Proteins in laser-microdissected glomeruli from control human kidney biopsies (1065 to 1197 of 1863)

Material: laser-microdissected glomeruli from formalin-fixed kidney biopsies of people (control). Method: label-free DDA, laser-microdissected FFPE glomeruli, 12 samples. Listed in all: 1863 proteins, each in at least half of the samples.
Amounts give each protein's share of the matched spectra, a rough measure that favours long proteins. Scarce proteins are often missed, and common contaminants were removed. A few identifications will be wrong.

{"Rank": 1065, "Symbol": "RAP1A", "Protein id": "P62834", "Protein": "Ras-related protein Rap-1A", "Amount (%)": 0.017, "Detected in": "12/12"}
{"Rank": 1066, "Symbol": "HLA-C", "Protein id": "P10321", "Protein": "HLA class I histocompatibility antigen, C alpha chain", "Amount (%)": 0.017, "Detected in": "12/12"}
{"Rank": 1067, "Symbol": "SNX2", "Protein id": "O60749", "Protein": "Sorting nexin-2", "Amount (%)": 0.017, "Detected in": "12/12"}
{"Rank": 1068, "Symbol": "COL12A1", "Protein id": "Q99715", "Protein": "Collagen alpha-1(XII) chain", "Amount (%)": 0.017, "Detected in": "9/12"}
{"Rank": 1069, "Symbol": "THRAP3", "Protein id": "Q9Y2W1", "Protein": "Thyroid hormone receptor-associated protein 3", "Amount (%)": 0.017, "Detected in": "11/12"}
{"Rank": 1070, "Symbol": "BPNT1", "Protein id": "O95861", "Protein": "3'(2'),5'-bisphosphate nucleotidase 1", "Amount (%)": 0.017, "Detected in": "12/12"}
{"Rank": 1071, "Symbol": "CTSZ", "Protein id": "Q9UBR2", "Protein": "Cathepsin Z", "Amount (%)": 0.017, "Detected in": "12/12"}
{"Rank": 1072, "Symbol": "NARS1", "Protein id": "O43776", "Protein": "Asparagine--tRNA ligase, cytoplasmic", "Amount (%)": 0.017, "Detected in": "10/12"}
{"Rank": 1073, "Symbol": "PNPO", "Protein id": "Q9NVS9", "Protein": "Pyridoxine-5'-phosphate oxidase", "Amount (%)": 0.017, "Detected in": "10/12"}
{"Rank": 1074, "Symbol": "DDB1", "Protein id": "Q16531", "Protein": "DNA damage-binding protein 1", "Amount (%)": 0.016, "Detected in": "12/12"}
{"Rank": 1075, "Symbol": "PAFAH1B2", "Protein id": "P68402", "Protein": "Platelet-activating factor acetylhydrolase IB subunit alpha2", "Amount (%)": 0.016, "Detected in": "12/12"}
{"Rank": 1076, "Symbol": "VPS29", "Protein id": "Q9UBQ0", "Protein": "Vacuolar protein sorting-associated protein 29", "Amount (%)": 0.016, "Detected in": "12/12"}
{"Rank": 1077, "Symbol": "EIF3F", "Protein id": "O00303", "Protein": "Eukaryotic translation initiation factor 3 subunit F", "Amount (%)": 0.016, "Detected in": "12/12"}
{"Rank": 1078, "Symbol": "UBE2D3/UBE2D2", "Protein id": "P61077", "Protein": "Ubiquitin-conjugating enzyme E2 D3", "Amount (%)": 0.016, "Detected in": "12/12"}
{"Rank": 1079, "Symbol": "NUTF2", "Protein id": "P61970", "Protein": "Nuclear transport factor 2", "Amount (%)": 0.016, "Detected in": "12/12"}
{"Rank": 1080, "Symbol": "MPST", "Protein id": "P25325", "Protein": "3-mercaptopyruvate sulfurtransferase", "Amount (%)": 0.016, "Detected in": "12/12"}
{"Rank": 1081, "Symbol": "ALDH1A2", "Protein id": "O94788", "Protein": "Retinal dehydrogenase 2", "Amount (%)": 0.016, "Detected in": "12/12"}
{"Rank": 1082, "Symbol": "PEF1", "Protein id": "Q9UBV8", "Protein": "Peflin", "Amount (%)": 0.016, "Detected in": "12/12"}
{"Rank": 1083, "Symbol": "SNRPB/SNRPN", "Protein id": "P14678", "Protein": "Small nuclear ribonucleoprotein-associated proteins B and B'", "Amount (%)": 0.016, "Detected in": "12/12"}
{"Rank": 1084, "Symbol": "FKBP3", "Protein id": "Q00688", "Protein": "Peptidyl-prolyl cis-trans isomerase FKBP3", "Amount (%)": 0.016, "Detected in": "11/12"}
{"Rank": 1085, "Symbol": "FLII", "Protein id": "Q13045", "Protein": "Protein flightless-1 homolog", "Amount (%)": 0.016, "Detected in": "11/12"}
{"Rank": 1086, "Symbol": "C7", "Protein id": "P10643", "Protein": "Complement component C7", "Amount (%)": 0.016, "Detected in": "12/12"}
{"Rank": 1087, "Symbol": "COPS4", "Protein id": "Q9BT78", "Protein": "COP9 signalosome complex subunit 4", "Amount (%)": 0.016, "Detected in": "11/12"}
{"Rank": 1088, "Symbol": "SORD", "Protein id": "Q00796", "Protein": "Sorbitol dehydrogenase", "Amount (%)": 0.016, "Detected in": "9/12"}
{"Rank": 1089, "Symbol": "EIF3B", "Protein id": "P55884", "Protein": "Eukaryotic translation initiation factor 3 subunit B", "Amount (%)": 0.016, "Detected in": "12/12"}
{"Rank": 1090, "Symbol": "GLG1", "Protein id": "Q92896", "Protein": "Golgi apparatus protein 1", "Amount (%)": 0.016, "Detected in": "11/12"}
{"Rank": 1091, "Symbol": "SRSF10/SRSF12", "Protein id": "O75494", "Protein": "Serine/arginine-rich splicing factor 10", "Amount (%)": 0.016, "Detected in": "12/12"}
{"Rank": 1092, "Symbol": "PSAT1", "Protein id": "Q9Y617", "Protein": "Phosphoserine aminotransferase", "Amount (%)": 0.016, "Detected in": "10/12"}
{"Rank": 1093, "Symbol": "CTBP1", "Protein id": "Q13363", "Protein": "C-terminal-binding protein 1", "Amount (%)": 0.016, "Detected in": "12/12"}
{"Rank": 1094, "Symbol": "RPS28", "Protein id": "P62857", "Protein": "Small ribosomal subunit protein eS28", "Amount (%)": 0.016, "Detected in": "12/12"}
{"Rank": 1095, "Symbol": "NDUFS2", "Protein id": "O75306", "Protein": "NADH dehydrogenase [ubiquinone] iron-sulfur protein 2, mitochondrial", "Amount (%)": 0.016, "Detected in": "11/12"}
{"Rank": 1096, "Symbol": "UBE2V1", "Protein id": "Q13404", "Protein": "Ubiquitin-conjugating enzyme E2 variant 1", "Amount (%)": 0.016, "Detected in": "12/12"}
{"Rank": 1097, "Symbol": "UQCRB", "Protein id": "P14927", "Protein": "Cytochrome b-c1 complex subunit 7", "Amount (%)": 0.016, "Detected in": "12/12"}
{"Rank": 1098, "Symbol": "GSTK1", "Protein id": "Q9Y2Q3", "Protein": "Glutathione S-transferase kappa 1", "Amount (%)": 0.016, "Detected in": "11/12"}
{"Rank": 1099, "Symbol": "DYNLRB2/DYNLRB1", "Protein id": "Q8TF09", "Protein": "Dynein light chain roadblock-type 2", "Amount (%)": 0.016, "Detected in": "12/12"}
{"Rank": 1100, "Symbol": "DYNLL1/DYNLL2", "Protein id": "P63167", "Protein": "Dynein light chain 1, cytoplasmic", "Amount (%)": 0.016, "Detected in": "12/12"}
{"Rank": 1101, "Symbol": "ACAA1", "Protein id": "P09110", "Protein": "3-ketoacyl-CoA thiolase, peroxisomal", "Amount (%)": 0.016, "Detected in": "12/12"}
{"Rank": 1102, "Symbol": "EML2", "Protein id": "O95834", "Protein": "Echinoderm microtubule-associated protein-like 2", "Amount (%)": 0.016, "Detected in": "11/12"}
{"Rank": 1103, "Symbol": "ACOT9", "Protein id": "Q9Y305", "Protein": "Acyl-coenzyme A thioesterase 9, mitochondrial", "Amount (%)": 0.016, "Detected in": "11/12"}
{"Rank": 1104, "Symbol": "NEDD8", "Protein id": "Q15843", "Protein": "Ubiquitin-like protein NEDD8", "Amount (%)": 0.016, "Detected in": "11/12"}
{"Rank": 1105, "Symbol": "NACA/NACA4P", "Protein id": "E9PAV3", "Protein": "Nascent polypeptide-associated complex subunit alpha, muscle-specific form", "Amount (%)": 0.016, "Detected in": "12/12"}
{"Rank": 1106, "Symbol": "UBXN1", "Protein id": "Q04323", "Protein": "UBX domain-containing protein 1", "Amount (%)": 0.016, "Detected in": "12/12"}
{"Rank": 1107, "Symbol": "RPL36", "Protein id": "Q9Y3U8", "Protein": "Large ribosomal subunit protein eL36", "Amount (%)": 0.016, "Detected in": "12/12"}
{"Rank": 1108, "Symbol": "PTMA", "Protein id": "P06454", "Protein": "Prothymosin alpha", "Amount (%)": 0.016, "Detected in": "12/12"}
{"Rank": 1109, "Symbol": "DAB2", "Protein id": "P98082", "Protein": "Disabled homolog 2", "Amount (%)": 0.016, "Detected in": "11/12"}
{"Rank": 1110, "Symbol": "GALM", "Protein id": "Q96C23", "Protein": "Galactose mutarotase", "Amount (%)": 0.015, "Detected in": "10/12"}
{"Rank": 1111, "Symbol": "VAMP2", "Protein id": "P63027", "Protein": "Vesicle-associated membrane protein 2", "Amount (%)": 0.015, "Detected in": "12/12"}
{"Rank": 1112, "Symbol": "DDAH1", "Protein id": "O94760", "Protein": "N(G),N(G)-dimethylarginine dimethylaminohydrolase 1", "Amount (%)": 0.015, "Detected in": "11/12"}
{"Rank": 1113, "Symbol": "EIF4B", "Protein id": "P23588", "Protein": "Eukaryotic translation initiation factor 4B", "Amount (%)": 0.015, "Detected in": "12/12"}
{"Rank": 1114, "Symbol": "ACOT2/ACOT6/ACOT1", "Protein id": "P49753", "Protein": "Acyl-coenzyme A thioesterase 2, mitochondrial", "Amount (%)": 0.015, "Detected in": "10/12"}
{"Rank": 1115, "Symbol": "CGNL1", "Protein id": "Q0VF96", "Protein": "Cingulin-like protein 1", "Amount (%)": 0.015, "Detected in": "11/12"}
{"Rank": 1116, "Symbol": "YBX3", "Protein id": "P16989", "Protein": "Y-box-binding protein 3", "Amount (%)": 0.015, "Detected in": "10/12"}
{"Rank": 1117, "Symbol": "SRP14", "Protein id": "P37108", "Protein": "Signal recognition particle 14 kDa protein", "Amount (%)": 0.015, "Detected in": "10/12"}
{"Rank": 1118, "Symbol": "CRKL", "Protein id": "P46109", "Protein": "Crk-like protein", "Amount (%)": 0.015, "Detected in": "12/12"}
{"Rank": 1119, "Symbol": "FBLN5", "Protein id": "Q9UBX5", "Protein": "Fibulin-5", "Amount (%)": 0.015, "Detected in": "10/12"}
{"Rank": 1120, "Symbol": "AHCYL1", "Protein id": "O43865", "Protein": "S-adenosylhomocysteine hydrolase-like protein 1", "Amount (%)": 0.015, "Detected in": "12/12"}
{"Rank": 1121, "Symbol": "HSPE1", "Protein id": "P61604", "Protein": "10 kDa heat shock protein, mitochondrial", "Amount (%)": 0.015, "Detected in": "12/12"}
{"Rank": 1122, "Symbol": "DHRS7", "Protein id": "Q9Y394", "Protein": "Dehydrogenase/reductase SDR family member 7", "Amount (%)": 0.015, "Detected in": "11/12"}
{"Rank": 1123, "Symbol": "LGALS3", "Protein id": "P17931", "Protein": "Galectin-3", "Amount (%)": 0.015, "Detected in": "12/12"}
{"Rank": 1124, "Symbol": "UCHL1", "Protein id": "P09936", "Protein": "Ubiquitin carboxyl-terminal hydrolase isozyme L1", "Amount (%)": 0.015, "Detected in": "8/12"}
{"Rank": 1125, "Symbol": "MYADM", "Protein id": "Q96S97", "Protein": "Myeloid-associated differentiation marker", "Amount (%)": 0.015, "Detected in": "12/12"}
{"Rank": 1126, "Symbol": "H1-2", "Protein id": "P16403", "Protein": "Histone H1.2", "Amount (%)": 0.015, "Detected in": "12/12"}
{"Rank": 1127, "Symbol": "RARS1", "Protein id": "P54136", "Protein": "Arginine--tRNA ligase, cytoplasmic", "Amount (%)": 0.015, "Detected in": "11/12"}
{"Rank": 1128, "Symbol": "MTARC1/MTARC2", "Protein id": "Q5VT66", "Protein": "Mitochondrial amidoxime-reducing component 1", "Amount (%)": 0.015, "Detected in": "12/12"}
{"Rank": 1129, "Symbol": "PGM5", "Protein id": "Q15124", "Protein": "Phosphoglucomutase-like protein 5", "Amount (%)": 0.015, "Detected in": "11/12"}
{"Rank": 1130, "Symbol": "DYNC1LI2", "Protein id": "O43237", "Protein": "Cytoplasmic dynein 1 light intermediate chain 2", "Amount (%)": 0.015, "Detected in": "11/12"}
{"Rank": 1131, "Symbol": "RAB18", "Protein id": "Q9NP72", "Protein": "Ras-related protein Rab-18", "Amount (%)": 0.015, "Detected in": "12/12"}
{"Rank": 1132, "Symbol": "OXSR1/STK39", "Protein id": "O95747", "Protein": "Serine/threonine-protein kinase OSR1", "Amount (%)": 0.015, "Detected in": "11/12"}
{"Rank": 1133, "Symbol": "RPL19", "Protein id": "P84098", "Protein": "Large ribosomal subunit protein eL19", "Amount (%)": 0.015, "Detected in": "11/12"}
{"Rank": 1134, "Symbol": "SNX12", "Protein id": "Q9UMY4", "Protein": "Sorting nexin-12", "Amount (%)": 0.015, "Detected in": "11/12"}
{"Rank": 1135, "Symbol": "TNPO1", "Protein id": "Q92973", "Protein": "Transportin-1", "Amount (%)": 0.015, "Detected in": "11/12"}
{"Rank": 1136, "Symbol": "PC", "Protein id": "P11498", "Protein": "Pyruvate carboxylase, mitochondrial", "Amount (%)": 0.015, "Detected in": "9/12"}
{"Rank": 1137, "Symbol": "ADH1B/ADH1A/ADH4", "Protein id": "P00325", "Protein": "All-trans-retinol dehydrogenase [NAD(+)] ADH1B", "Amount (%)": 0.015, "Detected in": "10/12"}
{"Rank": 1138, "Symbol": "PPP2R2A/PPP2R2B/PPP2R2D/…", "Protein id": "P63151", "Protein": "Serine/threonine-protein phosphatase 2A 55 kDa regulatory subunit B alpha isoform", "Amount (%)": 0.015, "Detected in": "12/12"}
{"Rank": 1139, "Symbol": "COPS3", "Protein id": "Q9UNS2", "Protein": "COP9 signalosome complex subunit 3", "Amount (%)": 0.015, "Detected in": "12/12"}
{"Rank": 1140, "Symbol": "VPS4B/FIGNL1", "Protein id": "O75351", "Protein": "Vacuolar protein sorting-associated protein 4B", "Amount (%)": 0.015, "Detected in": "12/12"}
{"Rank": 1141, "Symbol": "CEACAM5/CEACAM1", "Protein id": "P06731", "Protein": "Cell adhesion molecule CEACAM5", "Amount (%)": 0.014, "Detected in": "12/12"}
{"Rank": 1142, "Symbol": "ACP1", "Protein id": "P24666", "Protein": "Low molecular weight phosphotyrosine protein phosphatase", "Amount (%)": 0.014, "Detected in": "11/12"}
{"Rank": 1143, "Symbol": "HINT2", "Protein id": "Q9BX68", "Protein": "Adenosine 5'-monophosphoramidase HINT2", "Amount (%)": 0.014, "Detected in": "12/12"}
{"Rank": 1144, "Symbol": "RPL23", "Protein id": "P62829", "Protein": "Large ribosomal subunit protein uL14", "Amount (%)": 0.014, "Detected in": "12/12"}
{"Rank": 1145, "Symbol": "TGFBR3", "Protein id": "Q03167", "Protein": "Transforming growth factor beta receptor type 3", "Amount (%)": 0.014, "Detected in": "12/12"}
{"Rank": 1146, "Symbol": "THBS1/THBS2", "Protein id": "P07996", "Protein": "Thrombospondin-1", "Amount (%)": 0.014, "Detected in": "11/12"}
{"Rank": 1147, "Symbol": "RPL27A", "Protein id": "P46776", "Protein": "Large ribosomal subunit protein uL15", "Amount (%)": 0.014, "Detected in": "12/12"}
{"Rank": 1148, "Symbol": "IGSF8", "Protein id": "Q969P0", "Protein": "Immunoglobulin superfamily member 8", "Amount (%)": 0.014, "Detected in": "9/12"}
{"Rank": 1149, "Symbol": "CSNK2A1/CSNK2A3", "Protein id": "P68400", "Protein": "Casein kinase II subunit alpha", "Amount (%)": 0.014, "Detected in": "12/12"}
{"Rank": 1150, "Symbol": "PRPS2/PRPS1L1/PRPS1", "Protein id": "P11908", "Protein": "Ribose-phosphate pyrophosphokinase 2", "Amount (%)": 0.014, "Detected in": "12/12"}
{"Rank": 1151, "Symbol": "EIF2S3/EIF2S3B", "Protein id": "P41091", "Protein": "Eukaryotic translation initiation factor 2 subunit 3", "Amount (%)": 0.014, "Detected in": "12/12"}
{"Rank": 1152, "Symbol": "ARPC5", "Protein id": "O15511", "Protein": "Actin-related protein 2/3 complex subunit 5", "Amount (%)": 0.014, "Detected in": "12/12"}
{"Rank": 1153, "Symbol": "ITGA2", "Protein id": "P17301", "Protein": "Integrin alpha-2", "Amount (%)": 0.014, "Detected in": "12/12"}
{"Rank": 1154, "Symbol": "ARL3", "Protein id": "P36405", "Protein": "ADP-ribosylation factor-like protein 3", "Amount (%)": 0.014, "Detected in": "9/12"}
{"Rank": 1155, "Symbol": "TBCB", "Protein id": "Q99426", "Protein": "Tubulin-folding cofactor B", "Amount (%)": 0.014, "Detected in": "12/12"}
{"Rank": 1156, "Symbol": "SNRNP200", "Protein id": "O75643", "Protein": "U5 small nuclear ribonucleoprotein 200 kDa helicase", "Amount (%)": 0.014, "Detected in": "10/12"}
{"Rank": 1157, "Symbol": "C1QBP", "Protein id": "Q07021", "Protein": "Complement component 1 Q subcomponent-binding protein, mitochondrial", "Amount (%)": 0.014, "Detected in": "12/12"}
{"Rank": 1158, "Symbol": "PSMB7", "Protein id": "Q99436", "Protein": "Proteasome subunit beta type-7", "Amount (%)": 0.014, "Detected in": "11/12"}
{"Rank": 1159, "Symbol": "IMPA1", "Protein id": "P29218", "Protein": "Inositol monophosphatase 1", "Amount (%)": 0.014, "Detected in": "11/12"}
{"Rank": 1160, "Symbol": "RPL21", "Protein id": "P46778", "Protein": "Large ribosomal subunit protein eL21", "Amount (%)": 0.014, "Detected in": "12/12"}
{"Rank": 1161, "Symbol": "PRKAR1A/PRKAR1B", "Protein id": "P10644", "Protein": "cAMP-dependent protein kinase type I-alpha regulatory subunit", "Amount (%)": 0.014, "Detected in": "11/12"}
{"Rank": 1162, "Symbol": "SF3B3", "Protein id": "Q15393", "Protein": "Splicing factor 3B subunit 3", "Amount (%)": 0.014, "Detected in": "12/12"}
{"Rank": 1163, "Symbol": "KNG1", "Protein id": "P01042", "Protein": "Kininogen-1", "Amount (%)": 0.014, "Detected in": "12/12"}
{"Rank": 1164, "Symbol": "CHCHD3", "Protein id": "Q9NX63", "Protein": "MICOS complex subunit MIC19", "Amount (%)": 0.014, "Detected in": "12/12"}
{"Rank": 1165, "Symbol": "EIF1AY/EIF1AX", "Protein id": "O14602", "Protein": "Eukaryotic translation initiation factor 1A, Y-chromosomal", "Amount (%)": 0.014, "Detected in": "10/12"}
{"Rank": 1166, "Symbol": "DPP6", "Protein id": "P42658", "Protein": "A-type potassium channel modulatory protein DPP6", "Amount (%)": 0.014, "Detected in": "10/12"}
{"Rank": 1167, "Symbol": "SDCBP", "Protein id": "O00560", "Protein": "Syntenin-1", "Amount (%)": 0.014, "Detected in": "11/12"}
{"Rank": 1168, "Symbol": "F2", "Protein id": "P00734", "Protein": "Prothrombin", "Amount (%)": 0.014, "Detected in": "8/12"}
{"Rank": 1169, "Symbol": "PCCA", "Protein id": "P05165", "Protein": "Propionyl-CoA carboxylase alpha chain, mitochondrial", "Amount (%)": 0.014, "Detected in": "11/12"}
{"Rank": 1170, "Symbol": "SNX5", "Protein id": "Q9Y5X3", "Protein": "Sorting nexin-5", "Amount (%)": 0.014, "Detected in": "11/12"}
{"Rank": 1171, "Symbol": "LYPLA1", "Protein id": "O75608", "Protein": "Acyl-protein thioesterase 1", "Amount (%)": 0.014, "Detected in": "11/12"}
{"Rank": 1172, "Symbol": "TFG", "Protein id": "Q92734", "Protein": "Protein TFG", "Amount (%)": 0.014, "Detected in": "11/12"}
{"Rank": 1173, "Symbol": "APOL2", "Protein id": "Q9BQE5", "Protein": "Apolipoprotein L2", "Amount (%)": 0.014, "Detected in": "11/12"}
{"Rank": 1174, "Symbol": "CD9", "Protein id": "P21926", "Protein": "CD9 antigen", "Amount (%)": 0.014, "Detected in": "11/12"}
{"Rank": 1175, "Symbol": "PLXNB2", "Protein id": "O15031", "Protein": "Plexin-B2", "Amount (%)": 0.014, "Detected in": "12/12"}
{"Rank": 1176, "Symbol": "PKP4", "Protein id": "Q99569", "Protein": "Plakophilin-4", "Amount (%)": 0.013, "Detected in": "11/12"}
{"Rank": 1177, "Symbol": "PHACTR4", "Protein id": "Q8IZ21", "Protein": "Phosphatase and actin regulator 4", "Amount (%)": 0.013, "Detected in": "9/12"}
{"Rank": 1178, "Symbol": "BCAP31", "Protein id": "P51572", "Protein": "B-cell receptor-associated protein 31", "Amount (%)": 0.013, "Detected in": "12/12"}
{"Rank": 1179, "Symbol": "CAMK2B/CAMK2G/CAMK2D/…", "Protein id": "Q13554", "Protein": "Calcium/calmodulin-dependent protein kinase type II subunit beta", "Amount (%)": 0.013, "Detected in": "12/12"}
{"Rank": 1180, "Symbol": "RPL22/RPL22L1", "Protein id": "P35268", "Protein": "Large ribosomal subunit protein eL22", "Amount (%)": 0.013, "Detected in": "11/12"}
{"Rank": 1181, "Symbol": "IARS1", "Protein id": "P41252", "Protein": "Isoleucine--tRNA ligase, cytoplasmic", "Amount (%)": 0.013, "Detected in": "11/12"}
{"Rank": 1182, "Symbol": "DNAJA1", "Protein id": "P31689", "Protein": "DnaJ homolog subfamily A member 1", "Amount (%)": 0.013, "Detected in": "10/12"}
{"Rank": 1183, "Symbol": "COX7A2", "Protein id": "P14406", "Protein": "Cytochrome c oxidase subunit 7A2, mitochondrial", "Amount (%)": 0.013, "Detected in": "12/12"}
{"Rank": 1184, "Symbol": "STK25/STK26/STK24", "Protein id": "O00506", "Protein": "Serine/threonine-protein kinase 25", "Amount (%)": 0.013, "Detected in": "12/12"}
{"Rank": 1185, "Symbol": "CDV3", "Protein id": "Q9UKY7", "Protein": "Protein CDV3 homolog", "Amount (%)": 0.013, "Detected in": "9/12"}
{"Rank": 1186, "Symbol": "TMOD1/TMOD4", "Protein id": "P28289", "Protein": "Tropomodulin-1", "Amount (%)": 0.013, "Detected in": "12/12"}
{"Rank": 1187, "Symbol": "TMED10", "Protein id": "P49755", "Protein": "Transmembrane emp24 domain-containing protein 10", "Amount (%)": 0.013, "Detected in": "12/12"}
{"Rank": 1188, "Symbol": "PSMD5", "Protein id": "Q16401", "Protein": "26S proteasome non-ATPase regulatory subunit 5", "Amount (%)": 0.013, "Detected in": "11/12"}
{"Rank": 1189, "Symbol": "MYH11", "Protein id": "P35749", "Protein": "Myosin-11", "Amount (%)": 0.013, "Detected in": "9/12"}
{"Rank": 1190, "Symbol": "PCBD1/PCBD2", "Protein id": "P61457", "Protein": "Pterin-4-alpha-carbinolamine dehydratase", "Amount (%)": 0.013, "Detected in": "12/12"}
{"Rank": 1191, "Symbol": "GNG5B/GNG5", "Protein id": "A0A804HLA8", "Protein": "Guanine nucleotide-binding protein G(I)/G(S)/G(O) subunit gamma-5B", "Amount (%)": 0.013, "Detected in": "12/12"}
{"Rank": 1192, "Symbol": "HAGH", "Protein id": "Q16775", "Protein": "Hydroxyacylglutathione hydrolase, mitochondrial", "Amount (%)": 0.013, "Detected in": "11/12"}
{"Rank": 1193, "Symbol": "TMSB10", "Protein id": "P63313", "Protein": "Thymosin beta-10", "Amount (%)": 0.013, "Detected in": "12/12"}
{"Rank": 1194, "Symbol": "NAMPT", "Protein id": "P43490", "Protein": "Nicotinamide phosphoribosyltransferase", "Amount (%)": 0.013, "Detected in": "8/12"}
{"Rank": 1195, "Symbol": "ASMTL", "Protein id": "O95671", "Protein": "Probable bifunctional dTTP/UTP pyrophosphatase/methyltransferase protein", "Amount (%)": 0.013, "Detected in": "9/12"}
{"Rank": 1196, "Symbol": "LAMTOR1", "Protein id": "Q6IAA8", "Protein": "Ragulator complex protein LAMTOR1", "Amount (%)": 0.013, "Detected in": "12/12"}
{"Rank": 1197, "Symbol": "HNRNPUL1", "Protein id": "Q9BUJ2", "Protein": "Heterogeneous nuclear ribonucleoprotein U-like protein 1", "Amount (%)": 0.013, "Detected in": "12/12"}